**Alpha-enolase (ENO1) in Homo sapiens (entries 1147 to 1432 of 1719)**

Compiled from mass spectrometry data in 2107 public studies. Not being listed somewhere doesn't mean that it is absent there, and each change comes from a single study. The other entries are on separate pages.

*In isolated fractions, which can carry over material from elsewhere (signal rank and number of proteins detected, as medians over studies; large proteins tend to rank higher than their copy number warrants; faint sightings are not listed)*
keratinocytes, culture medium: no. 26 of 1400 (2 studies, 16 to 35)
brain, extracellular matrix: no. 24 of 1200 (1 study)
bone marrow mesenchymal stem cells, culture medium: no. 19 of 760 (2 studies, 16 to 22)
dental pulp stem cells, culture medium: no. 33 of 2300 (1 study)
spinal microtissues, culture medium: no. 20 of 830 (1 study)
HCT116 cells, extracellular vesicles: no. 24 of 1200 (2 studies, 8 to 41)
Jurkat cells, SMA-resistant membranes: no. 27 of 1500 (1 study)
substantia nigra pars compacta, neuromelanin granules: no. 24 of 1200 (1 study)
DOK cells, migrasomes: no. 34 of 2300 (1 study)
DiFi cells, extracellular nanoparticles: no. 26 of 1300 (1 study)
BxPC-3 cells, extracellular vesicles: no. 44 of 3600 (2 studies, 35 to 52)
brain, sarkosyl-insoluble fraction: no. 36 of 2500 (1 study)
NLF cells, plasma membrane: no. 48 of 4300 (1 study)
MHCC97L cells, extracellular vesicles: no. 28 of 1500 (1 study)
colorectal cancer organoids, culture medium: no. 45 of 3700 (1 study)
CD8+ T cells, extracellular vesicles: no. 18 of 580 (1 study)
AC16 cells, extracellular vesicles: no. 34 of 2000 (1 study)
vascular smooth muscle cells, extracellular vesicles: no. 36 of 2300 (2 studies, 18 to 55)
HEK293T cells, culture medium: no. 30 of 1600 (1 study)
N/TERT keratinocytes, culture medium: no. 21 of 740 (1 study)
Jurkat cells, extracellular vesicles: no. 43 of 3100 (2 studies, 25 to 61)
KU812 cells, RNA-binding proteome: no. 29 of 1400 (1 study)
HEK293T cells, FUS droplets: no. 38 of 2400 (1 study)
MDA-MB-231 cells, extracellular vesicles: no. 27 of 1200 (9 studies, middle half 10 to 34)
cancer-associated myofibroblasts, culture medium: no. 25 of 1000 (1 study)
16HBE14o- cells, microvesicles (Homo sapiens with Mycobacteroides abscessus): no. 53 of 4500 (1 study)
NCCIT cells, membranes: no. 46 of 3400 (1 study)
neutrophils, neutrophil extracellular traps: no. 16 of 400 (2 studies, 14 to 18)
MCF-7 cells, extracellular vesicles: no. 30 of 1500 (6 studies, 2 to 190)
amniotic epithelial cells, culture medium: no. 24 of 890 (1 study)
angular gyrus, Sarkosyl-soluble fraction: no. 52 of 4000 (1 study)
cancer-associated fibroblasts, culture medium: no. 39 of 2300 (2 studies, 18 to 60)
CD8+ T cell blasts, extracellular vesicles: no. 7 of 71 (1 study)
tumoroids, culture medium: no. 23 of 760 (1 study)
frontal cortex, sarkosyl-insoluble fraction: no. 32 of 1400 (2 studies, 3 to 60)
HEK293T cells, lysosomes: no. 44 of 2700 (1 study)
T cells, extracellular vesicles: no. 20 of 560 (1 study)
Huh7 cells, culture medium: no. 32 of 1400 (1 study)
lung, soluble fraction: no. 41 of 2300 (1 study)
NBL-S cells, plasma membrane: no. 60 of 4800 (1 study)
gastric mucus, mucus: no. 27 of 970 (1 study)
lung microvascular endothelial cells, culture medium: no. 15 of 300 (1 study)
bronchial epithelial cells, apical secretome: no. 20 of 500 (1 study)
kidney organoids, extracellular matrix: no. 53 of 3500 (1 study)
retina, extracellular vesicles: no. 32 of 1300 (1 study)
dermal fibroblasts, microfibrils: no. 15 of 270 (1 study)
platelets, secretome: no. 40 of 1900 (1 study)
Ewing sarcoma xenograft tumors, plasma membrane (Homo sapiens with Mus musculus): no. 40 of 1800 (1 study)
HBEC34-KT cells, culture medium: no. 35 of 1400 (1 study)
spinal cord, insoluble fraction: no. 25 of 690 (1 study)
cerebral organoids, extracellular vesicles: no. 34 of 1300 (1 study)
primary NK cells, extracellular vesicles: no. 40 of 1700 (1 study)
HEK293T cells, extracellular vesicles: no. 46 of 2300 (4 studies, 11 to 67)
ARPE-19 cells, extracellular vesicles: no. 40 of 1700 (1 study)
brain microvascular endothelial cells, extracellular vesicles: no. 38 of 1500 (3 studies, 17 to 60)
cingulate gyrus, sarkosyl-insoluble fraction: no. 32 of 1100 (1 study)
A3.01 cells, extracellular vesicles: no. 27 of 770 (1 study)
granulosa cells, culture medium: no. 9 of 85 (1 study)
K562 cells, lysosomes: no. 60 of 3700 (1 study)
SK-N-BE(2)-C cells, plasma membrane: no. 69 of 4900 (1 study)
metastatic melanoma tissue, extracellular vesicles: no. 77 of 6000 (1 study)
aorta, heparin cation exchange peak: no. 43 of 1900 (1 study)
aortic valve, extracellular vesicles: no. 30 of 900 (1 study)
myotubes, culture medium: no. 50 of 2500 (1 study)
MCF10A cells, extracellular vesicles: no. 30 of 820 (4 studies, 21 to 46)
IGR37 cells, insoluble secretome fraction: no. 21 of 420 (1 study)
HEK293F cells, microsomes: no. 61 of 3500 (1 study)
appendix, lysosome-enriched fraction: no. 48 of 2100 (1 study)
MCF7 cells, cytosol: no. 30 of 810 (1 study)
natural killer cells, extracellular vesicles: no. 28 of 700 (1 study)
virions (Human betaherpesvirus 5 with Homo sapiens): no. 51 of 2300 (2 studies, 41 to 61)
Kelly cells, culture medium: no. 28 of 690 (1 study)
iPSC-derived cardiomyocytes, culture medium: no. 42 of 1500 (1 study)
cerebral cortex, synaptoneurosomes: no. 79 of 5400 (1 study)
prefrontal cortex, large extracellular vesicles: no. 35 of 1100 (1 study)
MT-2 cells, extracellular vesicles (Homo sapiens with human T-lymphotropic virus 1): no. 26 of 570 (1 study)
BxPC-3 cells, extracellular vesicles (Homo sapiens with Rattus norvegicus): no. 34 of 960 (1 study)
EBV B lymphoblastoid cells, cell surface: no. 58 of 2700 (1 study)
NCI-H358 tumoroids, extracellular matrix extract: no. 56 of 2500 (1 study)
U937-derived macrophages, culture medium: no. 15 of 180 (1 study)
amniotic mesenchymal stem cells, culture medium: no. 35 of 970 (1 study)
IMR-5 cells, plasma membrane: no. 76 of 4500 (1 study)
hippocampus, RIPA buffer extract: no. 73 of 4200 (1 study)
A549 cells, culture medium: no. 61 of 2900 (2 studies, 9 to 110)
adipose-derived mesenchymal stem cells, culture medium: no. 19 of 270 (1 study)
glomerulus, cellular fraction: no. 57 of 2300 (1 study)
liver, S9 fraction: no. 35 of 850 (1 study)
stomach, ultrafiltrate below 10 kDa: no. 50 of 1700 (1 study)
RPE-1 cells, culture medium: no. 25 of 410 (1 study)
trophectoderm stem cells, cell surface: no. 39 of 1000 (1 study)
mesenchymal stem cells, culture medium: no. 38 of 950 (1 study)
mesenchymal progenitors, culture medium: no. 17 of 190 (1 study)
MIHA cells, extracellular vesicles: no. 53 of 1800 (1 study)
stem cells from human exfoliated deciduous teeth, culture medium: no. 58 of 2100 (1 study)
BEL-1 cells, cell surface: no. 61 of 2300 (1 study)
IMR-90 cells, culture medium: no. 21 of 270 (1 study)
ASC52telo cells, extracellular vesicles: no. 78 of 3700 (1 study)
NB-19 cells, culture medium: no. 36 of 750 (1 study)
HUVEC, extracellular vesicles (Homo sapiens with Zika virus): no. 34 of 660 (1 study)
HL-60 cells, nucleus: no. 53 of 1600 (2 studies, 49 to 57)
KOPN-8 cells, cell surface: no. 62 of 2100 (1 study)
SH-SY5Y cells, mitochondria: no. 73 of 3000 (1 study)
blood, depleted of abundant proteins: no. 36 of 710 (1 study)
cerebral organoids, culture medium: no. 12 of 79 (1 study)
U2OS cells, nucleus: no. 75 of 3100 (1 study)
dermal fibroblasts, culture medium: no. 53 of 1500 (2 studies, 44 to 62)
SK-MEL-147 cells, extracellular vesicles: no. 31 of 500 (1 study)
adipose-derived mesenchymal stromal cells, culture medium: no. 41 of 870 (4 studies, 12 to 87)
fibroblasts, virions (human cytomegalovirus with Homo sapiens): no. 28 of 400 (1 study)
SH-SY5Y cells, extracellular neuromelanin-like granules: no. 62 of 1900 (1 study)
umbilical cord mesenchymal stem cells, extracellular vesicles: no. 16 of 120 (1 study)
bone marrow mesenchymal stromal cells, culture medium: no. 48 of 1100 (2 studies, 31 to 66)
AMO-1 cells, cell surface: no. 75 of 2600 (3 studies, 6 to 170)
Jurkat cells, nucleus: no. 64 of 1900 (1 study)
keratinocytes, integrin adhesion complexes: no. 56 of 1500 (1 study)
urine, extracellular vesicles: no. 50 of 1100 (11 studies, middle half 38 to 84)
liver, mitochondria: no. 34 of 480 (1 study)
cerebral cortex, synaptosomes: no. 45 of 840 (1 study)
caudate nucleus, extracellular vesicles: no. 45 of 840 (1 study)
KE-37 cells, centrosomes: no. 86 of 3000 (1 study)
aorta, whole extract: no. 55 of 1200 (1 study)
HEK293 cells, mitochondria: no. 85 of 2900 (7 studies, 38 to 390)
brain microvascular endothelial cells, extracellular vesicles (Homo sapiens with Escherichia coli): no. 55 of 1200 (1 study)
articular cartilage explants, culture medium: no. 34 of 460 (1 study)
ARH-77 cells, cell surface: no. 80 of 2500 (1 study)
salivary pellicle, pellicle: no. 34 of 450 (1 study)
H1299 cells, nuclear inclusions: no. 94 of 3300 (1 study)
RS4;11 cells, cell surface: no. 84 of 2600 (1 study)
skin, cellular extract: no. 63 of 1500 (1 study)
HL-60 cells, SMA-resistant membranes: no. 61 of 1400 (1 study)
bronchoalveolar lavage fluid, depleted of abundant proteins: no. 58 of 1200 (2 studies, 55 to 60)
U251 cells, culture medium: no. 24 of 200 (1 study)
HEK293 cells, nucleoplasm: no. 100 of 3700 (2 studies, 77 to 130)
fibroblasts, culture medium: no. 38 of 510 (2 studies, 30 to 47)
HEK293 cells, extracellular vesicles: no. 48 of 770 (1 study)
podocytes, integrin adhesion complexes: no. 29 of 280 (1 study)
SH-SY5Y cells, plasma membrane: no. 120 of 4600 (1 study)
placental mesenchymal stromal cells, extracellular vesicles: no. 52 of 880 (1 study)
primary hepatocytes, culture medium: no. 52 of 870 (1 study)
breast milk, milk serum: no. 25 of 200 (1 study)
16HBE14o- cells, microvesicles: no. 110 of 3800 (1 study)
intestinal organoids, culture medium: no. 17 of 92 (1 study)
NB-EBC1 cells, plasma membrane: no. 130 of 5000 (1 study)
neutrophils, culture medium: no. 12 of 45 (1 study)
NALM-6 cells, SMA-resistant membranes: no. 43 of 580 (1 study)
fibroblasts, mitochondria-enriched membranes: no. 100 of 3100 (1 study)
skin, amyloid fibril extract: no. 81 of 1900 (1 study)
leukocyte- and platelet-rich fibrin, culture medium: no. 57 of 900 (1 study)
amniotic fluid, extracellular vesicles: no. 110 of 3400 (3 studies, 68 to 130)
HEK293F cells, nucleus: no. 140 of 5100 (1 study)
neuroblastoma xenograft, plasma membrane: no. 130 of 4300 (1 study)
blood vessel organoids, secretome: no. 44 of 510 (1 study)
liver, RIPA-soluble fraction: no. 93 of 2200 (1 study)
K562 cells, mitochondria insoluble fraction: no. 100 of 2700 (1 study)
platelets, extracellular vesicles: no. 48 of 570 (2 studies, 33 to 62)
hBMSC-TERT cells, culture medium: no. 27 of 180 (1 study)
HEK293T cells, virus-like particles: no. 25 of 150 (1 study)
iPSC-derived cortical neurons, insoluble fraction: no. 120 of 3200 (1 study)
HEK293 cells, polysome fractions 9-10: no. 110 of 2900 (1 study)
placenta, culture medium: no. 40 of 360 (1 study)
OVCAR-8 cells, cell surface: no. 76 of 1300 (1 study)
HEK293F cells, sucrose cushion pellet: no. 96 of 2000 (1 study)
adipocytes, culture medium: no. 85 of 1600 (1 study)
saliva, extracellular vesicles: no. 55 of 660 (3 studies, 9 to 110)
MIA PaCa-2 cells, membranes: no. 100 of 2300 (1 study)
L363 cells, cell surface: no. 120 of 3000 (1 study)
skin fibroblasts, extracellular vesicles: no. 50 of 520 (1 study)
wound fluid, peptide fraction (<30 kDa filtrate): no. 64 of 840 (1 study)
kidney tubulointerstitium, cellular fraction: no. 99 of 2000 (1 study)
carotid atherosclerotic plaque, extracellular vesicles: no. 70 of 980 (2 studies, 65 to 76)
prefrontal cortex, extracellular vesicles: no. 65 of 820 (1 study)
aorta, anion exchange late peak: no. 80 of 1200 (1 study)
A549 cells, late endosomes (Homo sapiens with Influenza A virus): no. 200 of 7200 (1 study)
A549 cells, early endosomes (Homo sapiens with Influenza A virus): no. 200 of 7400 (1 study)
IMR-90 cells, lysosomes: no. 88 of 1300 (1 study)
SK-OV-3 cells, extracellular vesicles: no. 83 of 1200 (1 study)
HepaRG cells, culture medium: no. 39 of 260 (1 study)
HCT116 cells, nucleus: no. 140 of 3500 (3 studies, 18 to 170)
dermis, salt-extractable matrix: no. 62 of 640 (1 study)
MT-2 cells, culture medium (Homo sapiens with human T-lymphotropic virus 1): no. 71 of 830 (1 study)
virions (Zaire ebolavirus with Homo sapiens): no. 140 of 3300 (1 study)
hippocampus, extracellular vesicles: no. 74 of 870 (1 study)
AGS cells, extracellular vesicles (Homo sapiens with Helicobacter pylori): no. 100 of 1600 (1 study)
MDA-MB-231 cells, perchloric acid-soluble fraction: no. 60 of 540 (1 study)
endothelial cell-pericyte junctions, cell-cell junctions: no. 65 of 630 (1 study)
RPMI 8226 cells, cell surface: no. 140 of 2900 (2 studies, 130 to 150)
cardiac progenitor cells, extracellular vesicles: no. 82 of 960 (2 studies, 73 to 92)
CD4+ T cells, cell surface: no. 55 of 420 (1 study)
HEK293 cells, nucleus: no. 94 of 1200 (1 study)
melanoma cells, 80S monosomes: no. 43 of 250 (1 study)
prefrontal cortex, small extracellular vesicles: no. 62 of 510 (1 study)
MM.1S cells, cell surface: no. 150 of 2900 (1 study)
K562 cells, mitochondria: no. 160 of 3100 (1 study)
hemodialysis filter membrane eluate, eluate: no. 90 of 1000 (1 study)
mesenchymal stromal cells, extracellular vesicles: no. 130 of 2200 (1 study)
MRC-5 cells, extracellular vesicles: no. 84 of 860 (2 studies, 51 to 120)
plasma cells, cell surface: no. 170 of 3500 (1 study)
platelet releasate, secreted proteins: no. 38 of 170 (1 study)
Kelly cells, plasma membrane: no. 170 of 3400 (1 study)
HCT116 cells, mitochondria: no. 150 of 2700 (1 study)
PC-3 cells, membranes: no. 200 of 4600 (1 study)
T-47D cells, extracellular vesicles: no. 79 of 690 (1 study)
umbilical vein endothelial cells, mitochondria: no. 160 of 2900 (1 study)
K562 cells, mitochondria soluble fraction: no. 140 of 2200 (1 study)
musculoskeletal amyloidoma, Congo red-positive regions: no. 50 of 260 (1 study)
aorta, anion exchange early peak: no. 110 of 1200 (1 study)
endothelial cells, extracellular vesicles: no. 100 of 1100 (1 study)
RL95-2 cells, extracellular vesicles: no. 120 of 1400 (1 study)
U2OS cells, microtubule-enriched residue: no. 170 of 2800 (1 study)
HEK293 cells, polysome fractions 11-20: no. 150 of 2300 (1 study)
breast adipose tissue, extracellular vesicles: no. 150 of 2300 (1 study)
bone marrow, extracellular vesicles: no. 98 of 950 (1 study)
pancreatic stellate cells, cell surface: no. 140 of 1800 (1 study)
medulloblastoma cell lines, extracellular vesicles: no. 44 of 180 (1 study)
MIA PaCa-2 cells, cell surface: no. 120 of 1300 (1 study)
K562 cells, SMA-resistant membranes: no. 89 of 710 (1 study)
MDS-L cells, nucleus: no. 160 of 2400 (1 study)
HepG2 cells, mitochondria: no. 140 of 1700 (1 study)
lens, urea-insoluble fraction: no. 69 of 400 (1 study)
substantia nigra, synaptosomes: no. 110 of 1100 (1 study)
SupT1 cells, virions (Homo sapiens with Human immunodeficiency virus 1): no. 68 of 370 (1 study)
AGS cells, extracellular vesicles: no. 130 of 1400 (1 study)
retinal pigment epithelium, mitochondria-enriched fraction: no. 230 of 4100 (1 study)
glioblastoma cells, mitochondria-associated membranes: no. 310 of 7500 (1 study)
Capan-2 cells, culture medium: no. 86 of 560 (1 study)
RPE1 cells, DNA-protein cross-links: no. 170 of 2200 (1 study)
LN-229 cells, culture medium: no. 51 of 200 (1 study)
HEK293T cells, polyG inclusions: no. 84 of 520 (1 study)
MOLM-13 cells, mitochondria: no. 170 of 2100 (1 study)
stromal vascular fraction, extracellular vesicles: no. 76 of 390 (1 study)
umbilical vein endothelial cells, mitochondria (Homo sapiens with Acinetobacter baumannii): no. 190 of 2600 (1 study)
HFFF-TERT fibroblasts, cell surface: no. 170 of 1900 (2 studies, 170 to 180)
ascites, extracellular vesicles: no. 160 of 1600 (2 studies, 72 to 250)
induced pluripotent stem cells, mitochondria-enriched membranes: no. 230 of 3300 (1 study)
HAP1 cells, mitochondria: no. 210 of 2700 (1 study)
TOM-1 cells, cell surface: no. 200 of 2300 (1 study)
liver, microsomes: no. 250 of 3800 (1 study)
MDA-MB-231 cells, cell surface: no. 87 of 450 (1 study)
omentum, extracellular matrix: no. 110 of 730 (1 study)
lung, insoluble fraction: no. 150 of 1400 (1 study)
ARPE-19 cells, early endosomes: no. 210 of 2600 (1 study)
HCT116 cells, nucleoli: no. 130 of 970 (1 study)
U2OS cells, mitochondria: no. 190 of 2100 (1 study)
kidney organoids, cell surface: no. 79 of 350 (1 study)
osteochondral explant culture medium, culture medium: no. 90 of 450 (1 study)
atherosclerotic plaque, culture medium: no. 92 of 470 (1 study)
aqueous humor, depleted of abundant proteins: no. 99 of 530 (1 study)
middle frontal gyrus, membranes: no. 180 of 1700 (1 study)
liver, low-speed pellet: no. 260 of 3600 (1 study)
NCI-H358 cells in decellularized lung scaffold, extracellular matrix extract (Homo sapiens with Rattus norvegicus): no. 240 of 3000 (1 study)
fibroblasts, mitochondria: no. 210 of 2300 (1 study)
fetal cortex cerebroids, soluble ECM fraction: no. 230 of 2800 (1 study)
breast, extracellular matrix: no. 100 of 540 (1 study)
trophectoderm stem cells, nanovesicles: no. 200 of 2100 (1 study)
liver, RIPA-insoluble fraction: no. 180 of 1600 (1 study)
lung fibroblasts, extracellular matrix: no. 130 of 850 (1 study)
PANC-1 cells, cell surface: no. 180 of 1400 (1 study)
cerebral cortex, insoluble fraction: no. 160 of 1200 (1 study)
CD14+ monocytes, cell surface: no. 100 of 500 (1 study)
HEK293 cells, exported nanoparticle-condensate complexes: no. 240 of 2500 (1 study)
HaCaT cells, cell surface: no. 160 of 1100 (1 study)
RPE1 cells, chromatin: no. 340 of 4600 (1 study)
salivary pellicle, 3-min pellicle: no. 96 of 350 (1 study)
RPE-1 cells, cell-derived extracellular matrix: no. 180 of 1200 (1 study)
U2OS cells, SDS-insoluble fraction: no. 160 of 1000 (1 study)
iPSC-derived cardiac fibroblast matrix, decellularized extracellular matrix: no. 400 of 5700 (1 study)
HT-1197 cells, amyloid fraction: no. 200 of 1500 (1 study)
monocytes, cell surface: no. 120 of 500 (1 study)
stomach, ultrafiltrate fraction (<10 kDa): no. 110 of 410 (1 study)
angular gyrus, sarkosyl-insoluble fraction: no. 470 of 7500 (1 study)
SEM cells, cell surface: no. 260 of 2400 (1 study)
SUP-B15 cells, cell surface: no. 270 of 2300 (1 study)
REH cells, cell surface: no. 270 of 2300 (1 study)
blood plasma, extracellular vesicles: no. 170 of 880 (10 studies, middle half 120 to 230)
vascular smooth muscle cells, extracellular matrix: no. 130 of 480 (1 study)
HPDE6-C7 cells, cell-derived extracellular matrix: no. 140 of 570 (1 study)
MRC-5 cells, membranes: no. 250 of 1800 (2 studies, 60 to 440)
kidney machine perfusate, depleted of abundant proteins: no. 140 of 600 (1 study)
myoblasts, membranes: no. 320 of 3000 (1 study)
adipocytes, mitochondria: no. 260 of 2000 (1 study)
UM-UC-3 cells, extracellular matrix: no. 150 of 650 (1 study)
adipose-derived stem cells, culture medium: no. 160 of 700 (1 study)
wastewater, soluble fraction (Homo sapiens with Sus scrofa with Gallus gallus with Bos taurus with Rattus norvegicus with Mus musculus): no. 150 of 620 (1 study)
monocyte-derived macrophages, cell surface: no. 180 of 890 (1 study)
ARPE-19 cells, late endosomes: no. 300 of 2400 (1 study)
HF-TERT fibroblasts, cell surface (Homo sapiens with human cytomegalovirus): no. 250 of 1700 (1 study)